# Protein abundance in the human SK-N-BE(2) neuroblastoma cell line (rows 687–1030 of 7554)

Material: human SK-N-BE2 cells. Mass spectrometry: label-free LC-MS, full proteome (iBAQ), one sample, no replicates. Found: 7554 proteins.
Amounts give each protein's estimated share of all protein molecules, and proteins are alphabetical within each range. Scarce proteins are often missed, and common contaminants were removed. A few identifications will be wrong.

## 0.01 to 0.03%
gene name	accession	protein
ABCF1	Q8NE71	ATP-binding cassette sub-family F member 1
ACAA2	P42765	3-ketoacyl-CoA thiolase, mitochondrial
ACOT13	Q9NPJ3	Acyl-coenzyme A thioesterase 13
ACOT7	O00154	Cytosolic acyl coenzyme A thioester hydrolase
ACTN1	P12814	Alpha-actinin-1
ADA	P00813	Adenosine deaminase
ADK	P55263	Adenosine kinase
ADRM1	Q16186	Proteasomal ubiquitin receptor ADRM1
ADSL	P30566	Adenylosuccinate lyase
ADSS2	P30520	Adenylosuccinate synthetase isozyme 2
AGFG1	P52594	Arf-GAP domain and FG repeat-containing protein 1
AHSA1	O95433	Activator of 90 kDa heat shock protein ATPase homolog 1
ALDH1B1	P30837	Aldehyde dehydrogenase X, mitochondrial
ALDH9A1	P49189	4-trimethylaminobutyraldehyde dehydrogenase
ALDOC	P09972	Fructose-bisphosphate aldolase C
ANXA11	P50995	Annexin A11
ANXA7	P20073	Annexin A7
AP3S1	Q92572	AP-3 complex subunit sigma-1
APMAP	Q9HDC9	Adipocyte plasma membrane-associated protein
ARHGDIB	P52566	Rho GDP-dissociation inhibitor 2
ARL3	P36405	ADP-ribosylation factor-like protein 3
ARPC1B	O15143	Actin-related protein 2/3 complex subunit 1B
ARPC2	O15144	Actin-related protein 2/3 complex subunit 2
ATOX1	O00244	Copper transport protein ATOX1
ATP1B1	P05026	Sodium/potassium-transporting ATPase subunit beta-1
ATP1B3	P54709	Sodium/potassium-transporting ATPase subunit beta-3
ATP5MF	P56134	ATP synthase F(0) complex subunit f, mitochondrial
ATP6V1D	Q9Y5K8	V-type proton ATPase subunit D
ATXN10	Q9UBB4	Ataxin-10
ATXN2L	Q8WWM7	Ataxin-2-like protein
BAG6	P46379	Large proline-rich protein BAG6
BASP1	P80723	Brain acid soluble protein 1
BCAT1	P54687	Branched-chain-amino-acid aminotransferase, cytosolic
BOLA2	Q9H3K6	BolA-like protein 2
BTF3L4	Q96K17	Transcription factor BTF3 homolog 4
BZW2	Q9Y6E2	eIF5-mimic protein 1
CAD	P27708	Multifunctional protein CAD
CALD1	Q05682	Caldesmon
CAMK4	Q16566	Calcium/calmodulin-dependent protein kinase type IV
CANX	P27824	Calnexin
CAPN1	P07384	Calpain-1 catalytic subunit
CBS	P35520	Cystathionine beta-synthase
CCAR2	Q8N163	Cell cycle and apoptosis regulator protein 2
CD9	P21926	CD9 antigen
CDC37	Q16543	Hsp90 co-chaperone Cdc37
CDK5	Q00535	Cyclin-dependent kinase 5
CFL2	Q9Y281	Cofilin-2
CHD4	Q14839	Chromodomain-helicase-DNA-binding protein 4
CHMP1A	Q9HD42	Charged multivesicular body protein 1a
CHMP4A	Q9BY43	Charged multivesicular body protein 4a
CHMP4B	Q9H444	Charged multivesicular body protein 4b
CHMP5	Q9NZZ3	Charged multivesicular body protein 5
CHTOP	Q9Y3Y2	Chromatin target of PRMT1 protein
CIRBP	Q14011	Cold-inducible RNA-binding protein
CLIC4	Q9Y696	Chloride intracellular channel protein 4
CNN2	Q99439	Calponin-2
CNPY2	F8VXJ7	Canopy FGF signaling regulator 2
CNRIP1	Q96F85	CB1 cannabinoid receptor-interacting protein 1
COPB1	P53618	Coatomer subunit beta
COPG1	Q9Y678	Coatomer subunit gamma-1
COPS2	P61201	COP9 signalosome complex subunit 2
COPS4	Q9BT78	COP9 signalosome complex subunit 4
COPS6	Q7L5N1	COP9 signalosome complex subunit 6
COPS7B	Q9H9Q2	COP9 signalosome complex subunit 7b
COPS8	Q99627	COP9 signalosome complex subunit 8
COPZ1	P61923	Coatomer subunit zeta-1
CORO7	P57737	Coronin-7
COTL1	Q14019	Coactosin-like protein
COX7A2	P14406	Cytochrome c oxidase subunit 7A2, mitochondrial
CRIP1	P50238	Cysteine-rich protein 1
CRMP1	Q14194	Dihydropyrimidinase-related protein 1
DAD1	P61803	Dolichyl-diphosphooligosaccharide--protein glycosyltransferase subunit DAD1
DAZAP1	Q96EP5	DAZ-associated protein 1
DBN1	Q16643	Drebrin
DCPS	Q96C86	m7GpppX diphosphatase
DCX	O43602	Neuronal migration protein doublecortin
DDAH1	O94760	N(G),N(G)-dimethylarginine dimethylaminohydrolase 1
DDOST	P39656	Dolichyl-diphosphooligosaccharide--protein glycosyltransferase 48 kDa subunit
DDX19A	Q9NUU7	ATP-dependent RNA helicase DDX19A
DNAJA1	P31689	DnaJ homolog subfamily A member 1
DNAJC19	Q96DA6	Mitochondrial import inner membrane translocase subunit TIM14
DNAJC8	O75937	DnaJ homolog subfamily C member 8
DNM2	P50570	Dynamin-2
DTYMK	P23919	Thymidylate kinase
DYNC1LI1	Q9Y6G9	Cytoplasmic dynein 1 light intermediate chain 1
DYNLRB1/DYNLRB2	Q9NP97	Dynein light chain roadblock-type 1
DYNLT1	P63172	Dynein light chain Tctex-type 1
EFTUD2	Q15029	116 kDa U5 small nuclear ribonucleoprotein component
EIF1	P41567	Eukaryotic translation initiation factor 1
EIF2B1	Q14232	Translation initiation factor eIF2B subunit alpha
EIF3H	O15372	Eukaryotic translation initiation factor 3 subunit H
EIF3J	O75822	Eukaryotic translation initiation factor 3 subunit J
EIF4EBP2	Q13542	Eukaryotic translation initiation factor 4E-binding protein 2
EIF4G1	Q04637	Eukaryotic translation initiation factor 4 gamma 1
EIF4H	Q15056	Eukaryotic translation initiation factor 4H
EIF5B	O60841	Eukaryotic translation initiation factor 5B
ELAVL4	P26378	ELAV-like protein 4
EMD	P50402	Emerin
ENAH	Q8N8S7	Protein enabled homolog
ERGIC1	Q969X5	Endoplasmic reticulum-Golgi intermediate compartment protein 1
ERLIN2	O94905	Erlin-2
ERP44	Q9BS26	Endoplasmic reticulum resident protein 44
ETF1	P62495	Eukaryotic peptide chain release factor subunit 1
EXOSC6	Q5RKV6	Exosome complex component MTR3
EZR	P15311	Ezrin
FARSA	Q9Y285	Phenylalanine--tRNA ligase alpha subunit
FERMT2	Q96AC1	Fermitin family homolog 2
FKBP10	Q96AY3	Peptidyl-prolyl cis-trans isomerase FKBP10
FKBP3	Q00688	Peptidyl-prolyl cis-trans isomerase FKBP3
FKBP5	Q13451	Peptidyl-prolyl cis-trans isomerase FKBP5
FMC1	Q96HJ9	Protein FMC1 homolog
FUBP3	Q96I24	Far upstream element-binding protein 3
GDI1	P31150	Rab GDP dissociation inhibitor alpha
GLB1	P16278	Beta-galactosidase
GLRX3	O76003	Glutaredoxin-3
GMPS	P49915	GMP synthase [glutamine-hydrolyzing]
GNB2	P62879	Guanine nucleotide-binding protein G(I)/G(S)/G(T) subunit beta-2
GPS1	Q13098	COP9 signalosome complex subunit 1
GRPEL1	Q9HAV7	GrpE protein homolog 1, mitochondrial
GSTM3	P21266	Glutathione S-transferase Mu 3
HACD3	Q9P035	Very-long-chain (3R)-3-hydroxyacyl-CoA dehydratase 3
HADH	Q16836	Hydroxyacyl-coenzyme A dehydrogenase, mitochondrial
HARS1	P12081	Histidine--tRNA ligase, cytoplasmic
HDAC1	Q13547	Histone deacetylase 1
HDGF	P51858	Hepatoma-derived growth factor
HDHD5	Q9BXW7	Haloacid dehalogenase-like hydrolase domain-containing 5
HIBADH	P31937	3-hydroxyisobutyrate dehydrogenase, mitochondrial
HINT2	Q9BX68	Adenosine 5'-monophosphoramidase HINT2
HLA-A	P04439	HLA class I histocompatibility antigen, A alpha chain
HMGN2	P05204	Non-histone chromosomal protein HMG-17
HNRNPA3	P51991	Heterogeneous nuclear ribonucleoprotein A3
HNRNPH3	P31942	Heterogeneous nuclear ribonucleoprotein H3
HPDL	Q96IR7	4-hydroxyphenylpyruvate dioxygenase-like protein
HPRT1	P00492	Hypoxanthine-guanine phosphoribosyltransferase
HSD17B4	P51659	Peroxisomal multifunctional enzyme type 2
HSF1	Q00613	Heat shock factor protein 1
HSPH1	Q92598	Heat shock protein 105 kDa
IARS2	Q9NSE4	Isoleucine--tRNA ligase, mitochondrial
IDH3A	P50213	Isocitrate dehydrogenase [NAD] subunit alpha, mitochondrial
IGF2BP3	O00425	Insulin-like growth factor 2 mRNA-binding protein 3
IMMT	Q16891	MICOS complex subunit MIC60
IMPDH1	P20839	Inosine-5'-monophosphate dehydrogenase 1
IPO4	Q8TEX9	Importin-4
IPO5	O00410	Importin-5
IPO7	O95373	Importin-7
IPO9	Q96P70	Importin-9
IST1	P53990	IST1 homolog
ISY1	Q9ULR0	Pre-mRNA-splicing factor ISY1 homolog
ISYNA1	Q9NPH2	Inositol-3-phosphate synthase 1
ITGB1	P05556	Integrin beta-1
IVD	P26440	Isovaleryl-CoA dehydrogenase, mitochondrial
JPT2	Q9H910	Jupiter microtubule associated homolog 2
KPNA2	P52292	Importin subunit alpha-1
KTN1	Q86UP2	Kinectin
L1CAM	P32004	Neural cell adhesion molecule L1
LANCL1	O43813	Glutathione S-transferase LANCL1
LAP3	P28838	Cytosol aminopeptidase
LMNB1	P20700	Lamin-B1
LSM7	Q9UK45	U6 snRNA-associated Sm-like protein LSm7
LSM8	O95777	U6 snRNA-associated Sm-like protein LSm8
LTA4H	P09960	Leukotriene A-4 hydrolase
LYAR	Q9NX58	Cell growth-regulating nucleolar protein
LYRM7	Q5U5X0	Complex III assembly factor LYRM7
MACROD1	Q9BQ69	ADP-ribose glycohydrolase MACROD1
MAGOH/MAGOHB	P61326	Protein mago nashi homolog
MAP2K2	P36507	Dual specificity mitogen-activated protein kinase kinase 2
MAT2B	Q9NZL9	Methionine adenosyltransferase 2 subunit beta
MCM2	P49736	DNA replication licensing factor MCM2
MCM4	P33991	DNA replication licensing factor MCM4
MCM5	P33992	DNA replication licensing factor MCM5
MCM6	Q14566	DNA replication licensing factor MCM6
MCTS1	Q9ULC4	Malignant T-cell-amplified sequence 1
MGST2	Q99735	Microsomal glutathione S-transferase 2
MMGT1	Q8N4V1	ER membrane protein complex subunit 5
MRPL11	Q9Y3B7	Large ribosomal subunit protein uL11m
MRPL14	Q6P1L8	Large ribosomal subunit protein uL14m
MRPL16	Q9NX20	Large ribosomal subunit protein uL16m
MRPL53	Q96EL3	Large ribosomal subunit protein mL53
MRPS23	J3QLR8	Small ribosomal subunit protein mS23
MTCH2	Q9Y6C9	Mitochondrial carrier homolog 2
MTDH	Q86UE4	Protein LYRIC
MYL12A/MYL12B/MYL9	P19105	Myosin regulatory light chain 12A
NAA10	P41227	N-alpha-acetyltransferase 10
NAA15	Q9BXJ9	N-alpha-acetyltransferase 15, NatA auxiliary subunit
NAE1	Q13564	NEDD8-activating enzyme E1 regulatory subunit
NAMPT	P43490	Nicotinamide phosphoribosyltransferase
NAP1L1	P55209	Nucleosome assembly protein 1-like 1
NARS1	O43776	Asparagine--tRNA ligase, cytoplasmic
NDUFA7	O95182	NADH dehydrogenase [ubiquinone] 1 alpha subcomplex subunit 7
NDUFB9	Q9Y6M9	NADH dehydrogenase [ubiquinone] 1 beta subcomplex subunit 9
NDUFS1	P28331	NADH-ubiquinone oxidoreductase 75 kDa subunit, mitochondrial
NDUFS6	O75380	NADH dehydrogenase [ubiquinone] iron-sulfur protein 6, mitochondrial
NMT1	P30419	Glycylpeptide N-tetradecanoyltransferase 1
NOLC1	Q14978	Nucleolar and coiled-body phosphoprotein 1
NUDC	Q9Y266	Nuclear migration protein nudC
NUDT21	O43809	Cleavage and polyadenylation specificity factor subunit 5
NUP50	Q9UKX7	Nuclear pore complex protein Nup50
OAT	P04181	Ornithine aminotransferase, mitochondrial
OGDH	Q02218	2-oxoglutarate dehydrogenase complex component E1
OLA1	Q9NTK5	Obg-like ATPase 1
PACSIN2	Q9UNF0	Protein kinase C and casein kinase substrate in neurons protein 2
PCBD1	P61457	Pterin-4-alpha-carbinolamine dehydratase
PCMT1	P22061	Protein-L-isoaspartate(D-aspartate) O-methyltransferase
PDCD10	Q9BUL8	Programmed cell death protein 10
PDCD4	Q53EL6	Programmed cell death protein 4
PDCD6	O75340	Programmed cell death protein 6
PDHA1	P08559	Pyruvate dehydrogenase E1 component subunit alpha, somatic form, mitochondrial
PDHB	P11177	Pyruvate dehydrogenase E1 component subunit beta, mitochondrial
PDLIM4	P50479	PDZ and LIM domain protein 4
PDLIM5	Q96HC4	PDZ and LIM domain protein 5
PEF1	Q9UBV8	Peflin
PGM2	Q96G03	Phosphopentomutase
PHF5A	Q7RTV0	PHD finger-like domain-containing protein 5A
PHOX2A/PHOX2B	O14813	Paired mesoderm homeobox protein 2A
PHPT1	Q9NRX4	14 kDa phosphohistidine phosphatase
PHYHIPL	Q96FC7	Phytanoyl-CoA hydroxylase-interacting protein-like
PIN4	Q9Y237	Peptidyl-prolyl cis-trans isomerase NIMA-interacting 4
PMPCB	O75439	Mitochondrial-processing peptidase subunit beta
PNPT1	Q8TCS8	Polyribonucleotide nucleotidyltransferase 1, mitochondrial
POLR2E	P19388	DNA-directed RNA polymerases I, II, and III subunit RPABC1
PPIL1	Q9Y3C6	Peptidyl-prolyl cis-trans isomerase-like 1
PPP1CA	P62136	Serine/threonine-protein phosphatase PP1-alpha catalytic subunit
PPP1R2/PPP1R2B	P41236	Protein phosphatase inhibitor 2
PPP1R7	Q15435	Protein phosphatase 1 regulatory subunit 7
PPP3CA	Q08209	Protein phosphatase 3 catalytic subunit alpha
PPT1	P50897	Palmitoyl-protein thioesterase 1
PRMT5	O14744	Protein arginine N-methyltransferase 5
PSIP1	O75475	PC4 and SFRS1-interacting protein
PSMA2	P25787	Proteasome subunit alpha type-2
PSMC3	P17980	26S proteasome regulatory subunit 6A
PSMC5	P62195	26S proteasome regulatory subunit 8
PSMD1	Q99460	26S proteasome non-ATPase regulatory subunit 1
PSMD12	O00232	26S proteasome non-ATPase regulatory subunit 12
PSMD13	Q9UNM6	26S proteasome non-ATPase regulatory subunit 13
PSMD3	O43242	26S proteasome non-ATPase regulatory subunit 3
PSMD8	P48556	26S proteasome non-ATPase regulatory subunit 8
PSME1	Q06323	Proteasome activator complex subunit 1
PSMG3	Q9BT73	Proteasome assembly chaperone 3
PSPC1	Q8WXF1	Paraspeckle component 1
PUF60	Q9UHX1	Poly(U)-binding-splicing factor PUF60
PUS7	Q96PZ0	Pseudouridylate synthase 7 homolog
PYCR2	Q96C36	Pyrroline-5-carboxylate reductase 2
PYM1	Q9BRP8	Partner of Y14 and mago
RAB1B/RAB1C	Q9H0U4	Ras-related protein Rab-1B
RAB39A	Q14964	Ras-related protein Rab-39A
RAB8A	P61006	Ras-related protein Rab-8A
RAP1GDS1	P52306	Rap1 GTPase-GDP dissociation stimulator 1
RBM12	Q9NTZ6	RNA-binding protein 12
RBM39	Q14498	RNA-binding protein 39
RBM4	Q9BWF3	RNA-binding protein 4
RBM8A	Q9Y5S9	RNA-binding protein 8A
RECQL	P46063	ATP-dependent DNA helicase Q1
RER1	O15258	Protein RER1
RFC4	P35249	Replication factor C subunit 4
RNF126	Q9BV68	E3 ubiquitin-protein ligase RNF126
RNPEP	Q9H4A4	Aminopeptidase B
RPA1	P27694	Replication protein A 70 kDa DNA-binding subunit
RPA3	P35244	Replication protein A 14 kDa subunit
RPL22L1	Q6P5R6	Ribosomal protein eL22-like
RPL36AL	Q969Q0	Ribosomal protein eL42-like
RPN2	P04844	Dolichyl-diphosphooligosaccharide--protein glycosyltransferase subunit 2
RRM1	P23921	Ribonucleoside-diphosphate reductase large subunit
RTCB	Q9Y3I0	RNA-splicing ligase RtcB homolog
S100A13	Q99584	Protein S100-A13
S100A4	P26447	Protein S100-A4
SAR1A	Q9NR31	Small COPII coat GTPase SAR1A
SART3	Q15020	Spliceosome associated factor 3, U4/U6 recycling protein
SBDS	Q9Y3A5	Ribosome maturation protein SBDS
SCP2	P22307	Sterol carrier protein 2
SCRN1	Q12765	Secernin-1
SDHB	P21912	Succinate dehydrogenase [ubiquinone] iron-sulfur subunit, mitochondrial
SEC22B	O75396	Vesicle-trafficking protein SEC22b
SEC23A	Q15436	Protein transport protein Sec23A
SEC61A1	P61619	Protein transport protein Sec61 subunit alpha isoform 1
SEC63	Q9UGP8	Translocation protein SEC63 homolog
SEPTIN11	Q9NVA2	Septin-11
SERF2	P84101	Small EDRK-rich factor 2
SERPINB6	P35237	Serpin B6
SF3A1	Q15459	Splicing factor 3A subunit 1
SF3A2	Q15428	Splicing factor 3A subunit 2
SF3A3	Q12874	Splicing factor 3A subunit 3
SF3B1	O75533	Splicing factor 3B subunit 1
SH3BGRL	O75368	Adapter SH3BGRL
SH3GL1	Q99961	Endophilin-A2
SLC25A11	Q02978	Mitochondrial 2-oxoglutarate/malate carrier protein
SLC25A13	Q9UJS0	Electrogenic aspartate/glutamate antiporter SLC25A13, mitochondrial
SLC3A2	P08195	Amino acid transporter heavy chain SLC3A2
SMC3	Q9UQE7	Structural maintenance of chromosomes protein 3
SMS	P52788	Spermine synthase
SNRNP70	P08621	U1 small nuclear ribonucleoprotein 70 kDa
SNRPG/SNRPGP15	P62308	Small nuclear ribonucleoprotein G
SNX1	Q13596	Sorting nexin-1
SNX12	Q9UMY4	Sorting nexin-12
SPCS2	Q15005	Signal peptidase complex subunit 2
SPTAN1	Q13813	Spectrin alpha chain, non-erythrocytic 1
SRP68	Q9UHB9	Signal recognition particle subunit SRP68
SRP9	P49458	Signal recognition particle 9 kDa protein
SSR1	P43307	Translocon-associated protein subunit alpha
SSR4	P51571	Translocon-associated protein subunit delta
SSRP1	Q08945	FACT complex subunit SSRP1
SUGT1	Q9Y2Z0	Protein SGT1 homolog
SYNCRIP	O60506	Heterogeneous nuclear ribonucleoprotein Q
TBL1XR1	Q9BZK7	F-box-like/WD repeat-containing protein TBL1XR1
TCEA1	P23193	Transcription elongation factor A protein 1
TCERG1	O14776	Transcription elongation regulator 1
TFG	Q92734	Protein TFG
TIAL1	Q01085	Nucleolysin TIAR
TIMM8A	O60220	Mitochondrial import inner membrane translocase subunit Tim8 A
TIPRL	O75663	TIP41-like protein
TMED4	Q7Z7H5	Transmembrane emp24 domain-containing protein 4
TMSB4X	P62328	Thymosin beta-4
TNPO1	Q92973	Transportin-1
TOMM22	Q9NS69	Mitochondrial import receptor subunit TOM22 homolog
TOMM40	O96008	Mitochondrial import receptor subunit TOM40 homolog
TOMM70	O94826	Mitochondrial import receptor subunit TOM70
TOP1	P11387	DNA topoisomerase 1
TOR1AIP1	Q5JTV8	Torsin-1A-interacting protein 1
TP53RK	Q96S44	EKC/KEOPS complex subunit TP53RK
TPP2	P29144	Tripeptidyl-peptidase 2
TRIR	Q9BQ61	Telomerase RNA component interacting RNase
TSN	Q15631	Translin
TTLL12	Q14166	Tubulin--tyrosine ligase-like protein 12
TXNDC12	O95881	Thioredoxin domain-containing protein 12
TXNDC17	Q9BRA2	Thioredoxin domain-containing protein 17
TXNRD1	Q16881	Thioredoxin reductase 1, cytoplasmic
UBQLN4	Q9NRR5	Ubiquilin-4
UBXN1	Q04323	UBX domain-containing protein 1
UBXN7	O94888	UBX domain-containing protein 7
UCK2	Q9BZX2	Uridine-cytidine kinase 2
UFD1	Q92890	Ubiquitin recognition factor in ER-associated degradation protein 1
UPF1	Q92900	Regulator of nonsense transcripts 1
UQCRC1	P31930	Cytochrome b-c1 complex subunit 1, mitochondrial
USO1	O60763	General vesicular transport factor p115
USP5	P45974	Ubiquitin carboxyl-terminal hydrolase 5
VAPB	O95292	Vesicle-associated membrane protein-associated protein B/C
VIP	P01282	VIP peptides
VMA21	Q3ZAQ7	Vacuolar ATPase assembly integral membrane protein VMA21
WARS1	P23381	Tryptophan--tRNA ligase, cytoplasmic
WDR12	Q9GZL7	Ribosome biogenesis protein WDR12
WDR77	Q9BQA1	Methylosome protein WDR77
XPO5	Q9HAV4	Exportin-5
XPO7	Q9UIA9	Exportin-7
YTHDF2	Q9Y5A9	YTH domain-containing family protein 2
YTHDF3	Q7Z739	YTH domain-containing family protein 3